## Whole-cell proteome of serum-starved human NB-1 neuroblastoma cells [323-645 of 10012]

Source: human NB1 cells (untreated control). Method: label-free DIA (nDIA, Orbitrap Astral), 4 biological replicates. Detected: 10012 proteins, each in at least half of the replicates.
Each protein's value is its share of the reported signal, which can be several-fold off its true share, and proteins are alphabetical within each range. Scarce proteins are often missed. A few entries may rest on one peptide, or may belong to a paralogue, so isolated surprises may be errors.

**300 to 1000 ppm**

| gene | name |
| --- | --- |
| AARS1 | Alanine--tRNA ligase, cytoplasmic |
| ACAT1 | Acetyl-CoA acetyltransferase, mitochondrial |
| ACAT2 | Acetyl-CoA acetyltransferase, cytosolic |
| ACO2 | Aconitate hydratase, mitochondrial |
| ACP1 | Low molecular weight phosphotyrosine protein phosphatase |
| ACTN4 | Alpha-actinin-4 |
| ACTR1A | Alpha-centractin |
| ACTR2 | Actin-related protein 2 |
| ACTR3 | Actin-related protein 3 |
| ADH5 | Alcohol dehydrogenase class-3 |
| AKR1B1 | Aldo-keto reductase family 1 member B1 |
| ALDH7A1 | Alpha-aminoadipic semialdehyde dehydrogenase |
| ANP32A | Acidic leucine-rich nuclear phosphoprotein 32 family member A |
| ANP32B | Acidic leucine-rich nuclear phosphoprotein 32 family member B |
| APMAP | Adipocyte plasma membrane-associated protein |
| ARL8A | ADP-ribosylation factor-like protein 8A |
| ARL8B | ADP-ribosylation factor-like protein 8B |
| ATIC | Bifunctional purine biosynthesis protein ATIC |
| ATOX1 | Copper transport protein ATOX1 |
| ATP2A2 | Sarcoplasmic/endoplasmic reticulum calcium ATPase 2 |
| ATP5PB | ATP synthase peripheral stalk subunit b, mitochondrial |
| ATP5PO | ATP synthase peripheral stalk subunit OSCP, mitochondrial |
| BLVRA | Biliverdin reductase A |
| CAD | Multifunctional protein CAD |
| CALML3 | Calmodulin-like protein 3 |
| CALU | Calumenin |
| CAP1 | Adenylyl cyclase-associated protein 1 |
| CAPRIN1 | Caprin-1 |
| CAPZA1 | F-actin-capping protein subunit alpha-1 |
| CAPZB | F-actin-capping protein subunit beta |
| CBR3 | Carbonyl reductase [NADPH] 3 |
| CBX3 | Chromobox protein homolog 3 |
| CBX5 | Chromobox protein homolog 5 |
| CCT5 | T-complex protein 1 subunit epsilon |
| CD47 | Leukocyte surface antigen CD47 |
| CD9 | CD9 antigen |
| CDK1 | Cyclin-dependent kinase 1 |
| CNDP2 | Cytosolic non-specific dipeptidase |
| CNPY2 | Protein canopy homolog 2 |
| COPA | Coatomer subunit alpha |
| CORO1C | Coronin-1C |
| COX5A | Cytochrome c oxidase subunit 5A, mitochondrial |
| CRABP1 | Cellular retinoic acid-binding protein 1 |
| CRABP2 | Cellular retinoic acid-binding protein 2 |
| CRMP1 | Dihydropyrimidinase-related protein 1 |
| CSNK2B | Casein kinase II subunit beta |
| CYB5R3 | NADH-cytochrome b5 reductase 3 |
| DARS1 | Aspartate--tRNA ligase, cytoplasmic |
| DCTN2 | Dynactin subunit 2 |
| DDB1 | DNA damage-binding protein 1 |
| DDT | D-dopachrome decarboxylase |
| DDX17 | Probable ATP-dependent RNA helicase DDX17 |
| DDX21 | Nucleolar RNA helicase 2 |
| DDX39B | Spliceosome RNA helicase DDX39B |
| DDX3X | ATP-dependent RNA helicase DDX3X |
| DDX3Y | ATP-dependent RNA helicase DDX3Y |
| DDX6 | Probable ATP-dependent RNA helicase DDX6 |
| DECR1 | 2,4-dienoyl-CoA reductase [(3E)-enoyl-CoA-producing], mitochondrial |
| DENND2A | DENN domain-containing protein 2A |
| DLST | Dihydrolipoyllysine-residue succinyltransferase component of 2-oxoglutarate dehydrogenase complex, mitochondrial |
| DNM1L | Dynamin-1-like protein |
| DPY30 | Protein dpy-30 homolog |
| DYNC1H1 | Cytoplasmic dynein 1 heavy chain 1 |
| EEF1E1 | Eukaryotic translation elongation factor 1 epsilon-1 |
| EFTUD2 | 116 kDa U5 small nuclear ribonucleoprotein component |
| EIF1B | Eukaryotic translation initiation factor 1b |
| EIF3A | Eukaryotic translation initiation factor 3 subunit A |
| EIF3B | Eukaryotic translation initiation factor 3 subunit B |
| EIF3G | Eukaryotic translation initiation factor 3 subunit G |
| EIF3J | Eukaryotic translation initiation factor 3 subunit J |
| EIF4B | Eukaryotic translation initiation factor 4B |
| EIF4E | Eukaryotic translation initiation factor 4E |
| EIF4G1 | Eukaryotic translation initiation factor 4 gamma 1 |
| EIF4H | Eukaryotic translation initiation factor 4H |
| ELOB | Elongin-B |
| ENO2 | Gamma-enolase |
| ESYT1 | Extended synaptotagmin-1 |
| FDPS | Farnesyl pyrophosphate synthase |
| FH | Fumarate hydratase, mitochondrial |
| FKBP10 | Peptidyl-prolyl cis-trans isomerase FKBP10 |
| FKBP1A | Peptidyl-prolyl cis-trans isomerase FKBP1A |
| FKBP3 | Peptidyl-prolyl cis-trans isomerase FKBP3 |
| FKBP4 | Peptidyl-prolyl cis-trans isomerase FKBP4 |
| FLNA | Filamin-A |
| FLNB | Filamin-B |
| FUBP1 | Far upstream element-binding protein 1 |
| FUS | RNA-binding protein FUS |
| G3BP1 | Ras GTPase-activating protein-binding protein 1 |
| G3BP2 | Ras GTPase-activating protein-binding protein 2 |
| GARS1 | Glycine--tRNA ligase |
| GLO1 | Lactoylglutathione lyase |
| GLOD4 | Glyoxalase domain-containing protein 4 |
| GLRX3 | Glutaredoxin-3 |
| GMPS | GMP synthase [glutamine-hydrolyzing] |
| GRHPR | Glyoxylate reductase/hydroxypyruvate reductase |
| GTF2I | General transcription factor II-I |
| H1-0 | Histone H1.0 |
| H1-10 | Histone H1.10 |
| H2AC21 | Histone H2A type 2-B |
| HADH | Hydroxyacyl-coenzyme A dehydrogenase, mitochondrial |
| HK1 | Hexokinase-1 |
| HMGB2 | High mobility group protein B2 |
| HNRNPA0 | Heterogeneous nuclear ribonucleoprotein A0 |
| HNRNPAB | Heterogeneous nuclear ribonucleoprotein A/B |
| HNRNPH3 | Heterogeneous nuclear ribonucleoprotein H3 |
| HNRNPUL2 | Heterogeneous nuclear ribonucleoprotein U-like protein 2 |
| HPRT1 | Hypoxanthine-guanine phosphoribosyltransferase |
| HSD17B10 | 3-hydroxyacyl-CoA dehydrogenase type-2 |
| HSPH1 | Heat shock protein 105 kDa |
| HYOU1 | Hypoxia up-regulated protein 1 |
| IARS1 | Isoleucine--tRNA ligase, cytoplasmic |
| IDH1 | Isocitrate dehydrogenase [NADP] cytoplasmic |
| IDH2 | Isocitrate dehydrogenase [NADP], mitochondrial |
| IMPDH2 | Inosine-5'-monophosphate dehydrogenase 2 |
| IPO5 | Importin-5 |
| IPO9 | Importin-9 |
| KHDRBS1 | KH domain-containing, RNA-binding, signal transduction-associated protein 1 |
| KIF5C | Kinesin heavy chain isoform 5C |
| LAMP1 | Lysosome-associated membrane glycoprotein 1 |
| LAP3 | Cytosol aminopeptidase |
| LARS1 | Leucine--tRNA ligase, cytoplasmic |
| LMAN2 | Vesicular integral-membrane protein VIP36 |
| LMNB1 | Lamin-B1 |
| LRPPRC | Leucine-rich PPR motif-containing protein, mitochondrial |
| LYPLA1 | Acyl-protein thioesterase 1 |
| MAGOHB | Protein mago nashi homolog 2 |
| MAP4 | Microtubule-associated protein 4 |
| MAPRE1 | Microtubule-associated protein RP/EB family member 1 |
| MARS1 | Methionine--tRNA ligase, cytoplasmic |
| MCM2 | DNA replication licensing factor MCM2 |
| MCM3 | DNA replication licensing factor MCM3 |
| MCM5 | DNA replication licensing factor MCM5 |
| MCM7 | DNA replication licensing factor MCM7 |
| MRPL12 | Large ribosomal subunit protein bL12m |
| MYL12B/MYL12A | Myosin regulatory light chain 12B |
| MYL6B | Myosin light chain 6B |
| MYL9 | Myosin regulatory light polypeptide 9 |
| NARS1 | Asparagine--tRNA ligase, cytoplasmic |
| NASP | Nuclear autoantigenic sperm protein |
| NAXE | NAD(P)H-hydrate epimerase |
| NDUFA5 | NADH dehydrogenase [ubiquinone] 1 alpha subcomplex subunit 5 |
| NQO1 | NAD(P)H dehydrogenase [quinone] 1 |
| NUDT21 | Cleavage and polyadenylation specificity factor subunit 5 |
| NUTF2 | Nuclear transport factor 2 |
| OLA1 | Obg-like ATPase 1 |
| OTUB1 | Ubiquitin thioesterase OTUB1 |
| OXSR1 | Serine/threonine-protein kinase OSR1 |
| PAFAH1B3 | Platelet-activating factor acetylhydrolase IB subunit alpha1 |
| PARK7 | Parkinson disease protein 7 |
| PARP1 | Poly [ADP-ribose] polymerase 1 |
| PDAP1 | 28 kDa heat- and acid-stable phosphoprotein |
| PDHA1 | Pyruvate dehydrogenase E1 component subunit alpha, somatic form, mitochondrial |
| PFKM | ATP-dependent 6-phosphofructokinase, muscle type |
| PLD3 | 5'-3' exonuclease PLD3 |
| PLEC | Plectin |
| PNP | Purine nucleoside phosphorylase |
| PPM1G | Protein phosphatase 1G |
| PPP1CA | Serine/threonine-protein phosphatase PP1-alpha catalytic subunit |
| PPP2CA | Serine/threonine-protein phosphatase 2A catalytic subunit alpha isoform |
| PPP2R1A | Serine/threonine-protein phosphatase 2A 65 kDa regulatory subunit A alpha isoform |
| PRKDC | DNA-dependent protein kinase catalytic subunit |
| PRMT1 | Protein arginine N-methyltransferase 1 |
| PRMT5 | Protein arginine N-methyltransferase 5 |
| PRMT8 | Protein arginine N-methyltransferase 8 |
| PRPF19 | Pre-mRNA-processing factor 19 |
| PSMA3 | Proteasome subunit alpha type-3 |
| PSMA5 | Proteasome subunit alpha type-5 |
| PSMB1 | Proteasome subunit beta type-1 |
| PSMB2 | Proteasome subunit beta type-2 |
| PSMB6 | Proteasome subunit beta type-6 |
| PSMC1 | 26S proteasome regulatory subunit 4 |
| PSMC3 | 26S proteasome regulatory subunit 6A |
| PSMC4 | 26S proteasome regulatory subunit 6B |
| PSMC5 | 26S proteasome regulatory subunit 8 |
| PSMC6 | 26S proteasome regulatory subunit 10B |
| PSME1 | Proteasome activator complex subunit 1 |
| PSME3 | Proteasome activator complex subunit 3 |
| PTGES3 | Prostaglandin E synthase 3 |
| PTPA | Serine/threonine-protein phosphatase 2A activator |
| PTPN21 | Tyrosine-protein phosphatase non-receptor type 21 |
| PYGB | Glycogen phosphorylase, brain form |
| RAB10 | Ras-related protein Rab-10 |
| RAB2A | Ras-related protein Rab-2A |
| RAB5A | Ras-related protein Rab-5A |
| RAB5C | Ras-related protein Rab-5C |
| RAD23B | UV excision repair protein RAD23 homolog B |
| RANBP1 | Ran-specific GTPase-activating protein |
| RAP1B | Ras-related protein Rap-1b |
| RBBP4 | Histone-binding protein RBBP4 |
| RBBP7 | Histone-binding protein RBBP7 |
| RBM8A | RNA-binding protein 8A |
| RBMX | RNA-binding motif protein, X chromosome |
| RCC2 | Protein RCC2 |
| RHOA | Transforming protein RhoA |
| RNH1 | Ribonuclease inhibitor |
| RPL10 | Large ribosomal subunit protein uL16 |
| RPL11 | Large ribosomal subunit protein uL5 |
| RPL12 | Large ribosomal subunit protein uL11 |
| RPL14 | Large ribosomal subunit protein eL14 |
| RPL18A | Large ribosomal subunit protein eL20 |
| RPL23 | Large ribosomal subunit protein uL14 |
| RPL28 | Large ribosomal subunit protein eL28 |
| RPL29 | Large ribosomal subunit protein eL29 |
| RPL3 | Large ribosomal subunit protein uL3 |
| RPL35 | Large ribosomal subunit protein uL29 |
| RPL35A | Large ribosomal subunit protein eL33 |
| RPL36 | Large ribosomal subunit protein eL36 |
| RPL38 | Large ribosomal subunit protein eL38 |
| RPN2 | Dolichyl-diphosphooligosaccharide--protein glycosyltransferase subunit 2 |
| RPS10P5 | Putative ribosomal protein eS10-like |
| RPS11 | Small ribosomal subunit protein uS17 |
| RPS12 | Small ribosomal subunit protein eS12 |
| RPS17 | Small ribosomal subunit protein eS17 |
| RPS21 | Small ribosomal subunit protein eS21 |
| RPS23 | Small ribosomal subunit protein uS12 |
| RPS24 | Small ribosomal subunit protein eS24 |
| RPS26 | Small ribosomal subunit protein eS26 |
| RPS3A | Small ribosomal subunit protein eS1 |
| RPS5 | Small ribosomal subunit protein uS7 |
| RTCB | RNA-splicing ligase RtcB homolog |
| RTN4 | Reticulon-4 |
| RUVBL1 | RuvB-like 1 |
| RUVBL2 | RuvB-like 2 |
| SAR1B | Small COPII coat GTPase SAR1B |
| SARNP | SAP domain-containing ribonucleoprotein |
| SCAMP3 | Secretory carrier-associated membrane protein 3 |
| SEC61A1 | Protein transport protein Sec61 subunit alpha isoform 1 |
| SEPTIN11 | Septin-11 |
| SEPTIN2 | Septin-2 |
| SEPTIN7 | Septin-7 |
| SEPTIN9 | Septin-9 |
| SF3B1 | Splicing factor 3B subunit 1 |
| SF3B3 | Splicing factor 3B subunit 3 |
| SH3BGRL3 | SH3 domain-binding glutamic acid-rich-like protein 3 |
| SLC25A4 | ADP/ATP translocase 1 |
| SND1 | Staphylococcal nuclease domain-containing protein 1 |
| SNRPA | U1 small nuclear ribonucleoprotein A |
| SNRPA1 | U2 small nuclear ribonucleoprotein A' |
| SNRPD1 | Small nuclear ribonucleoprotein Sm D1 |
| SNRPN | Small nuclear ribonucleoprotein-associated protein N |
| SNU13 | NHP2-like protein 1 |
| SOD1 | Superoxide dismutase [Cu-Zn] |
| SPTAN1 | Spectrin alpha chain, non-erythrocytic 1 |
| SRI | Sorcin |
| SRM | Spermidine synthase |
| SRP14 | Signal recognition particle 14 kDa protein |
| SRSF2 | Serine/arginine-rich splicing factor 2 |
| SRSF4 | Serine/arginine-rich splicing factor 4 |
| SSBP1 | Single-stranded DNA-binding protein, mitochondrial |
| SYNCRIP | Heterogeneous nuclear ribonucleoprotein Q |
| TARDBP | TAR DNA-binding protein 43 |
| TBCB | Tubulin-folding cofactor B |
| TCHH | Trichohyalin |
| TH | Tyrosine 3-monooxygenase |
| THY1 | Thy-1 membrane glycoprotein |
| TIMM13 | Mitochondrial import inner membrane translocase subunit Tim13 |
| TMED9 | Transmembrane emp24 domain-containing protein 9 |
| TPD52L2 | Tumor protein D54 |
| TPM1 | Tropomyosin alpha-1 chain |
| TRIM28 | Transcription intermediary factor 1-beta |
| TUBB3 | Tubulin beta-3 chain |
| TXNDC17 | Thioredoxin domain-containing protein 17 |
| U2AF2 | Splicing factor U2AF 65 kDa subunit |
| UBAP2L | Ubiquitin-associated protein 2-like |
| UBE2K | Ubiquitin-conjugating enzyme E2 K |
| UBE2N | Ubiquitin-conjugating enzyme E2 N |
| UBE2NL | Putative ubiquitin-conjugating enzyme E2 N-like |
| UGDH | UDP-glucose 6-dehydrogenase |
| UGP2 | UTP--glucose-1-phosphate uridylyltransferase |
| UQCRC1 | Cytochrome b-c1 complex subunit 1, mitochondrial |
| UQCRC2 | Cytochrome b-c1 complex subunit 2, mitochondrial |
| USP5 | Ubiquitin carboxyl-terminal hydrolase 5 |
| VARS1 | Valine--tRNA ligase |
| VCL | Vinculin |
| VPS35 | Vacuolar protein sorting-associated protein 35 |
| YBX1 | Y-box-binding protein 1 |
| ZNF512 | Zinc finger protein 512 |
| ZYX | Zyxin |

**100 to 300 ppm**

| symbol | protein name |
| --- | --- |
| ALDH9A1 | 4-trimethylaminobutyraldehyde dehydrogenase |
| APRT | Adenine phosphoribosyltransferase |
| BPNT1 | 3'(2'),5'-bisphosphate nucleotidase 1 |
| CBR1 | Carbonyl reductase [NADPH] 1 |
| CLIC4 | Chloride intracellular channel protein 4 |
| CLTA | Clathrin light chain A |
| CTSD | Cathepsin D |
| EIF3K | Eukaryotic translation initiation factor 3 subunit K |
| EIF4A3 | Eukaryotic initiation factor 4A-III |
| EIF5 | Eukaryotic translation initiation factor 5 |
| EIF6 | Eukaryotic translation initiation factor 6 |
| ELAVL1 | ELAV-like protein 1 |
| ETF1 | Eukaryotic peptide chain release factor subunit 1 |
| GART | Trifunctional purine biosynthetic protein adenosine-3 |
| GSR | Glutathione reductase, mitochondrial |
| HADHA | Trifunctional enzyme subunit alpha, mitochondrial |
| HINT1 | Adenosine 5'-monophosphoramidase HINT1 |
| HNRNPR | Heterogeneous nuclear ribonucleoprotein R |
| JPT2 | Jupiter microtubule associated homolog 2 |
| KIF5B | Kinesin-1 heavy chain |
| LASP1 | LIM and SH3 domain protein 1 |
| LMNB2 | Lamin-B2 |
| MAPK1IP1L | MAPK-interacting and spindle-stabilizing protein-like |
| MCM4 | DNA replication licensing factor MCM4 |
| NDUFS3 | NADH dehydrogenase [ubiquinone] iron-sulfur protein 3, mitochondrial |
| NPEPPS | Puromycin-sensitive aminopeptidase |
| PDCD5 | Programmed cell death protein 5 |
| PFDN5 | Prefoldin subunit 5 |
| PSMA7 | Proteasome subunit alpha type-7 |
| PSMD2 | 26S proteasome non-ATPase regulatory subunit 2 |
| PSMD4 | 26S proteasome non-ATPase regulatory subunit 4 |
| RAC1 | Ras-related C3 botulinum toxin substrate 1 |
| RBM3 | RNA-binding protein 3 |
| RPL39/RPL39P5 | Large ribosomal subunit protein eL39 |
| RTN3 | Reticulon-3 |
| SCCPDH | Saccharopine dehydrogenase-like oxidoreductase |
| SEC22B | Vesicle-trafficking protein SEC22b |
| SPTBN2 | Spectrin beta chain, non-erythrocytic 2 |
| SSRP1 | FACT complex subunit SSRP1 |
| SUPT16H | FACT complex subunit SPT16 |
| TLN1 | Talin-1 |
| TMSB4X | Thymosin beta-4 |
| TNPO1 | Transportin-1 |
| TSN | Translin |
| XPO1 | Exportin-1 |